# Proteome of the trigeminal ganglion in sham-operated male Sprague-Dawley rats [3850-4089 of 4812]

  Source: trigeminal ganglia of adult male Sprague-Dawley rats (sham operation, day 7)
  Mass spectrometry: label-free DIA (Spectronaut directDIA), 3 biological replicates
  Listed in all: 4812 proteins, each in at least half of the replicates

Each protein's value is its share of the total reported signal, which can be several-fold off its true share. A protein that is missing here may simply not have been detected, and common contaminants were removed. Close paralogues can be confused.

3850. Palm3 – Paralemmin 3 — 17 ppm
3851. Bckdk – Branched-chain alpha-ketoacid dehydrogenase kinase — 17 ppm
3852. Tdrkh – Tudor and KH domain containing — 17 ppm
3853. Il33 – Interleukin-33 — 17 ppm
3854. Prex1 – Phosphatidylinositol 3,4,5-trisphosphate-dependent Rac exchanger 1 protein — 17 ppm
3855. Arap1 – Arf-GAP with Rho-GAP domain, ANK repeat and PH domain-containing protein 1 — 17 ppm
3856. Ubr3 – E3 ubiquitin-protein ligase — 17 ppm
3857. Triobp – TRIO and F-actin binding protein — 17 ppm
3858. Ubap2 – Ubiquitin-associated protein 2 — 17 ppm
3859. Ddhd1 – DDHD domain containing 1 — 17 ppm
3860. Uprt – Uracil phosphoribosyltransferase homolog — 16 ppm
3861. Sf3a2 – Splicing factor 3A subunit 2 — 16 ppm
3862. Tubgcp3 – Tubulin gamma complex component 3 — 16 ppm
3863. Lig3 – DNA ligase — 16 ppm
3864. Ndel1 – Nuclear distribution protein nudE-like 1 — 16 ppm
3865. Inpp5b – Type II inositol 1,4,5-trisphosphate 5-phosphatase — 16 ppm
3866. Dsp – Desmoplakin — 16 ppm, found in 2 of 3
3867. Wdr45b – WD repeat domain phosphoinositide-interacting protein 3 — 16 ppm
3868. Fermt3 – FERM domain containing kindlin 3 — 16 ppm
3869. Commd4 – COMM domain containing 4 — 16 ppm
3870. Ptpn6 – Tyrosine-protein phosphatase non-receptor type 6 — 16 ppm
3871. Pde1b – Dual specificity calcium/calmodulin-dependent 3',5'-cyclic nucleotide phosphodiesterase 1B — 16 ppm
3872. Wwc2 – WW and C2 domain containing 2 — 16 ppm
3873. Hikeshi – Protein Hikeshi — 16 ppm
3874. Pcdh7 – Protocadherin 7c — 16 ppm
3875. Ppox – Amine oxidase — 16 ppm
3876. Aldh16a1 – Aldehyde dehydrogenase family 16 member A1 — 16 ppm
3877. Vipas39 – Spermatogenesis-defective protein 39 homolog — 16 ppm
3878. Pcnp – PEST proteolytic signal-containing nuclear protein — 16 ppm
3879. Dcp1a – 5'-(N(7)-methylguanosine 5'-triphospho)-[mRNA] hydrolase — 16 ppm
3880. Cnnm4 – Metal transporter CNNM4 — 16 ppm
3881. Cobll1 – Cordon-bleu WH2 repeat protein-like 1 — 16 ppm
3882. Vav3 – Vav guanine nucleotide exchange factor 3 — 16 ppm
3883. Akt3 – RAC-gamma serine/threonine-protein kinase — 16 ppm
3884. Kctd4 – Potassium channel tetramerization domain containing 4 — 16 ppm
3885. Pros1 – Vitamin K-dependent protein S — 16 ppm
3886. Ube2j1 – Ubiquitin-conjugating enzyme E2, J1 — 16 ppm
3887. Rcbtb1 – RCC1 and BTB domain containing protein 1 — 16 ppm
3888. Os9 – Endoplasmic reticulum lectin — 16 ppm
3889. Tmco4 – Transmembrane and coiled-coil domain-containing protein 4 — 16 ppm
3890. Upp1 – Uridine phosphorylase — 16 ppm
3891. Tmem143 – Transmembrane protein 143 — 16 ppm
3892. Sec24a – SEC24 homolog A, COPII coat complex component — 16 ppm
3893. Hdgfl2 – Hepatoma-derived growth factor-related protein 2 — 16 ppm
3894. Cog2 – Conserved oligomeric Golgi complex subunit 2 — 16 ppm
3895. Rpap3 – RNA polymerase II-associated protein 3 — 16 ppm
3896. Nup155 – Nuclear pore complex protein Nup155 — 16 ppm
3897. Zer1 – Protein zer-1 homolog — 16 ppm
3898. Tbc1d23 – TBC1 domain family member 23 — 16 ppm
3899. Dhrs7b – Dehydrogenase/reductase SDR family member 7B — 16 ppm
3900. Zbtb20 – Zinc finger and BTB domain containing 20 — 16 ppm
3901. Mocs3 – Adenylyltransferase and sulfurtransferase MOCS3 — 16 ppm
3902. Cyp4x1 – Cytochrome P450 4X1 — 16 ppm
3903. Pon1 – Serum paraoxonase/arylesterase 1 — 16 ppm
3904. Rab3ip – Rab-3A-interacting protein — 16 ppm
3905. Hdhd5 – Haloacid dehalogenase-like hydrolase domain-containing 5 — 16 ppm
3906. Birc6 – Dual E2 ubiquitin-conjugating enzyme/E3 ubiquitin-protein ligase BIRC6 — 16 ppm
3907. Itpkb – Inositol-trisphosphate 3-kinase B — 16 ppm
3908. Bax – Apoptosis regulator BAX — 16 ppm
3909. Exosc1 – Exosome complex component CSL4 — 16 ppm
3910. Rnps1 – RNA-binding protein with serine-rich domain 1 — 16 ppm
3911. Ubxn4 – UBX domain-containing protein 4 — 16 ppm
3912. Ptprg – protein-tyrosine-phosphatase — 16 ppm
3913. Mrps34 – SplA/ryanodine receptor domain and SOCS box containing 3 — 16 ppm
3914. Gad1 – Glutamate decarboxylase 1 — 16 ppm
3915. Agfg2 – ArfGAP with FG repeats 2 — 16 ppm
3916. Supt6h – Transcription elongation factor SPT6 — 16 ppm
3917. Ppp6r3 – Protein phosphatase 6, regulatory subunit 3 — 16 ppm
3918. Mrpl38 – Large ribosomal subunit protein mL38 — 16 ppm
3919. Dgkz – Diacylglycerol kinase zeta — 16 ppm
3920. Ctdsp1 – protein-serine/threonine phosphatase — 16 ppm
3921. Adipoq – 30 kDa adipocyte complement-related protein — 16 ppm
3922. Enpp5 – Ectonucleotide pyrophosphatase/phosphodiesterase family member 5 — 16 ppm
3923. Dtx3 – E3 ubiquitin-protein ligase — 16 ppm
3924. Evl – Ena/VASP-like protein — 16 ppm
3925. Ptbp3 – Polypyrimidine tract-binding protein 3 — 16 ppm
3926. Mrpl1 – Mitochondrial ribosomal protein L1 — 16 ppm
3927. Fmo1 – Flavin-containing monooxygenase 1 — 16 ppm
3928. Vmp1 – Vacuole membrane protein 1 — 16 ppm
3929. Clmn – Calmin — 16 ppm
3930. Kbtbd3 – Kelch repeat and BTB domain containing 3 — 16 ppm
3931. Vwf – von Willebrand factor — 16 ppm
3932. Igfals – Insulin-like growth factor-binding protein complex acid labile subunit — 16 ppm
3933. Dmxl1 – DmX-like protein 1 — 16 ppm
3934. Gas7 – Growth arrest specific 7 — 16 ppm
3935. Gtpbp1 – GTP-binding protein 1 — 16 ppm
3936. Brcc3 – Lys-63-specific deubiquitinase BRCC36 — 16 ppm
3937. Atg2a – Autophagy related 2A — 16 ppm
3938. Scyl2 – SCY1-like protein 2 — 16 ppm
3939. Coq6 – Ubiquinone biosynthesis monooxygenase COQ6, mitochondrial — 16 ppm
3940. Amer2 – APC membrane recruitment protein 2 — 16 ppm
3941. Smyd3 – Histone-lysine N-methyltransferase SMYD3 — 16 ppm
3942. Mical3 – F-actin monooxygenase — 16 ppm
3943. Dpyd – Dihydropyrimidine dehydrogenase [NADP(+)] — 16 ppm
3944. Adcy6 – Adenylate cyclase type 6 — 16 ppm
3945. Itga5 – Integrin subunit alpha 5 — 16 ppm
3946. Prkar1b – cAMP-dependent protein kinase type I-beta regulatory subunit — 16 ppm
3947. Gng7 – Guanine nucleotide-binding protein G(I)/G(S)/G(O) subunit gamma-7 — 16 ppm
3948. Lrrfip2 – Leucine-rich repeat flightless-interacting protein 2 — 16 ppm
3949. Pgbd5 – PiggyBac transposable element derived 5 — 16 ppm
3950. Mrpl46 – Large ribosomal subunit protein mL46 — 16 ppm
3951. Sil1 – Nucleotide exchange factor SIL1 — 16 ppm
3952. Fibp – FGF1 intracellular binding protein — 16 ppm
3953. Dgkq – Diacylglycerol kinase theta — 16 ppm
3954. Coq3 – Ubiquinone biosynthesis O-methyltransferase, mitochondrial — 16 ppm
3955. Rnase4 – Ribonuclease 4 — 16 ppm
3956. A0A8I5ZZN6 — 16 ppm
3957. Cog5 – Conserved oligomeric Golgi complex subunit 5 — 15 ppm
3958. Fbxl15 – F-box/LRR-repeat protein 15 — 15 ppm
3959. Wdr37 – WD repeat-containing protein 37 — 15 ppm
3960. Ncoa7 – Nuclear receptor coactivator 7 — 15 ppm
3961. Rbks – Ribokinase — 15 ppm
3962. Dhx30 – ATP-dependent RNA helicase DHX30 — 15 ppm
3963. Wars2 – tryptophan--tRNA ligase — 15 ppm
3964. Matn2 – Matrilin 2 — 15 ppm
3965. Rae1 – mRNA export factor — 15 ppm
3966. Slc4a3 – Anion exchange protein 3 — 15 ppm
3967. Kif3c – Kinesin-like protein KIF3C — 15 ppm
3968. Csnk1e – non-specific serine/threonine protein kinase — 15 ppm
3969. C1qc – Complement C1q subcomponent subunit C — 15 ppm
3970. Nfix – Nuclear factor 1 — 15 ppm
3971. Vps41 – Vacuolar protein sorting-associated protein 41 homolog — 15 ppm
3972. Ldlr – Low-density lipoprotein receptor — 15 ppm
3973. Bclaf1 – Mitochondrial fission regulator 2 — 15 ppm
3974. Zyg11b – Zyg-11 family member B, cell cycle regulator — 15 ppm
3975. Nudt12 – NAD-capped RNA hydrolase NUDT12 — 15 ppm
3976. Soat1 – Sterol O-acyltransferase 1 — 15 ppm
3977. Sv2c – Synaptic vesicle glycoprotein 2C — 15 ppm
3978. Dcaf7 – DDB1- and CUL4-associated factor 7 — 15 ppm
3979. Bbs7 – Bardet-Biedl syndrome 7 — 15 ppm
3980. Jcad – Junctional cadherin 5 associated — 15 ppm
3981. Rab39a – small monomeric GTPase — 15 ppm
3982. Lpin1 – phosphatidate phosphatase — 15 ppm
3983. Slc35b4 – Solute carrier family 35 member B4 — 15 ppm
3984. Fap – Fibroblast activation protein, alpha — 15 ppm
3985. Cbx1 – Chromobox 1 — 15 ppm
3986. Samhd1 – Deoxynucleoside triphosphate triphosphohydrolase SAMHD1 — 15 ppm
3987. Ppm1k – Protein phosphatase Mn(2+)-dependent 1K — 15 ppm
3988. Mib1 – E3 ubiquitin-protein ligase MIB1 — 15 ppm
3989. Myoc – Myocilin — 15 ppm
3990. Arhgap32 – Rho GTPase activating protein 32 — 15 ppm
3991. Prkab2 – 5'-AMP-activated protein kinase subunit beta-2 — 15 ppm
3992. Cd2bp2 – CD2 antigen cytoplasmic tail-binding protein 2 — 15 ppm
3993. Acp2 – Lysosomal acid phosphatase — 15 ppm
3994. D3ZFQ1 — 15 ppm
3995. Grb14 – Growth factor receptor-bound protein 14 — 15 ppm
3996. Ston1 – Stonin-1 — 15 ppm
3997. Pex5 – Peroxisomal targeting signal 1 receptor — 15 ppm
3998. Dhh – Hedgehog protein — 15 ppm
3999. Raph1 – Ras association (RalGDS/AF-6) and pleckstrin homology domains 1 — 15 ppm
4000. A0A8I6A583 — 15 ppm
4001. Snrnp40 – U5 small nuclear ribonucleoprotein 40 kDa protein — 15 ppm
4002. Anapc1 – Anaphase-promoting complex subunit 1 — 15 ppm
4003. Abcd2 – ATP-binding cassette sub-family D member 2 — 15 ppm
4004. Rnf214 – Ring finger protein 214 — 15 ppm
4005. Trpv2 – Transient receptor potential cation channel subfamily V member 2 — 15 ppm
4006. Colgalt1 – procollagen galactosyltransferase — 15 ppm
4007. Klhdc4 – Kelch domain containing 4 — 15 ppm
4008. Mrps25 – Small ribosomal subunit protein mS25 — 15 ppm
4009. Stx16 – Syntaxin 16 — 15 ppm
4010. Bmpr1a – Bone morphogenetic protein receptor type-1A — 15 ppm
4011. Slc22a23 – Solute carrier family 22 member 23 — 15 ppm
4012. Cdc26 – Anaphase-promoting complex subunit CDC26 — 15 ppm
4013. Nucb2 – Nucleobindin-2 — 15 ppm
4014. Mtss2 – MTSS I-BAR domain containing 2 — 15 ppm
4015. Rgn – Regucalcin — 15 ppm
4016. Ptgs1 – Prostaglandin G/H synthase 1 — 15 ppm
4017. Sphk1 – Sphingosine kinase 1 — 15 ppm
4018. Rufy2 – RUN and FYVE domain containing 2 — 15 ppm
4019. Chn2 – Beta-chimaerin — 15 ppm
4020. Fgf13 – Fibroblast growth factor 13 — 15 ppm
4021. Myof – Myoferlin — 15 ppm
4022. Cpeb2 – Cytoplasmic polyadenylation element binding protein 2 — 15 ppm
4023. Qprt – Nicotinate-nucleotide pyrophosphorylase [carboxylating] — 15 ppm
4024. Rbm12 – RNA-binding protein 12 — 15 ppm
4025. Sirt3 – Sirtuin 3 — 15 ppm
4026. Trim56 – E3 ubiquitin-protein ligase TRIM56 — 15 ppm
4027. Nmt2 – Glycylpeptide N-tetradecanoyltransferase — 15 ppm
4028. Pter – N-acetyltaurine hydrolase — 15 ppm
4029. Grpel1 – GrpE protein homolog 1, mitochondrial — 15 ppm
4030. Syt7 – Synaptotagmin-7 — 15 ppm
4031. Tex2 – Testis expressed 2 — 15 ppm
4032. Slc9a6 – Sodium/hydrogen exchanger 6 — 15 ppm
4033. Armc8 – Armadillo repeat-containing protein 8 — 15 ppm
4034. Tab3 – TGF-beta activated kinase 1 (MAP3K7) binding protein 3 — 15 ppm
4035. Ppp6r2 – Protein phosphatase 6, regulatory subunit 2 — 15 ppm
4036. Fam171a1 – Family with sequence similarity 171, member A1 — 15 ppm
4037. Tmpo – Solute carrier family 25 member 3 — 15 ppm
4038. F8a1 – 40-kDa huntingtin-associated protein — 15 ppm
4039. Pex11b – Peroxisomal biogenesis factor 11 beta — 14 ppm
4040. Brat1 – Integrator complex assembly factor BRAT1 — 14 ppm
4041. Pak4 – non-specific serine/threonine protein kinase — 14 ppm
4042. Fip1l1 – Pre-mRNA 3'-end-processing factor FIP1 — 14 ppm
4043. Slc17a6 – Vesicular glutamate transporter 2 — 14 ppm
4044. Sox10 – Transcription factor SOX-10 — 14 ppm
4045. Xrn2 – 5'-3' exoribonuclease — 14 ppm
4046. Pdgfrb – Platelet-derived growth factor receptor beta — 14 ppm
4047. Atg4b – Cysteine protease ATG4B — 14 ppm
4048. Ttgn1 – Trans-Golgi network integral membrane protein TGN38 — 14 ppm
4049. Plekho2 – Pleckstrin homology domain containing O2 — 14 ppm
4050. Smyd5 – Protein-lysine N-trimethyltransferase SMYD5 — 14 ppm
4051. Trappc2b – Trafficking protein particle complex subunit 2B — 14 ppm
4052. Cnbp – CCHC-type zinc finger nucleic acid binding protein — 14 ppm
4053. Eif2b2 – Translation initiation factor eIF2B subunit beta — 14 ppm
4054. Exog – Nuclease EXOG, mitochondrial — 14 ppm
4055. Itsn2 – Intersectin 2 — 14 ppm
4056. Zw10 – Centromere/kinetochore protein zw10 homolog — 14 ppm
4057. Golgb1 – Golgin B1 — 14 ppm
4058. Tpp1 – Tripeptidyl-peptidase 1 — 14 ppm
4059. Abtb2 – Ankyrin repeat and BTB/POZ domain-containing protein 2 — 14 ppm
4060. Htatsf1 – 17S U2 SnRNP complex component HTATSF1 — 14 ppm
4061. Traf6 – TNF receptor-associated factor 6 — 14 ppm
4062. Zwint – Outer kinetochore KNL1 complex subunit ZWINT — 14 ppm
4063. Map4k5 – Mitogen-activated protein kinase kinase kinase kinase — 14 ppm
4064. Pum2 – Pumilio RNA-binding family member 2 — 14 ppm
4065. Reep6 – Receptor expression-enhancing protein 6 — 14 ppm
4066. Eef1akmt2 – EEF1A lysine methyltransferase 2 — 14 ppm
4067. Avl9 – AVL9 cell migration associated — 14 ppm
4068. Dnajc5 – DnaJ homolog subfamily C member 5 — 14 ppm
4069. Arb2a – ARB2 cotranscriptional regulator A — 14 ppm
4070. Tcerg1 – Transcription elongation regulator 1 — 14 ppm
4071. Smchd1 – Structural maintenance of chromosomes flexible hinge domain containing 1 — 14 ppm
4072. Pgam5 – Serine/threonine-protein phosphatase PGAM5, mitochondrial — 14 ppm
4073. Slc25a23 – Mitochondrial adenyl nucleotide antiporter SLC25A23 — 14 ppm
4074. Chchd10 – Coiled-coil-helix-coiled-coil-helix domain containing 10 — 14 ppm
4075. Lyrm7 – Complex III assembly factor LYRM7 — 14 ppm
4076. Naa35 – N-alpha-acetyltransferase 35, NatC auxiliary subunit — 14 ppm
4077. Polr2c – RNA polymerase II subunit C — 14 ppm
4078. Srsf6 – Serine/arginine-rich splicing factor 6 — 14 ppm
4079. Vps13d – Vacuolar protein sorting 13 homolog D — 14 ppm
4080. Ccdc91 – Coiled-coil domain-containing protein 91 — 14 ppm
4081. Ttyh2 – Protein tweety homolog — 14 ppm
4082. Usp46 – Ubiquitin carboxyl-terminal hydrolase 46 — 14 ppm
4083. Gab2 – GRB2-associated-binding protein 2 — 14 ppm
4084. Efr3b – EFR3 homolog B — 14 ppm
4085. Snx7 – Sorting nexin 7 — 14 ppm
4086. Homer3 – Homer protein homolog 3 — 14 ppm
4087. Fez1 – Fasciculation and elongation protein zeta-1 — 14 ppm
4088. Cdc34 – Cell division cycle 34, ubiqiutin conjugating enzyme — 14 ppm
4089. Ppp4r3a – SMEK homolog 1 — 14 ppm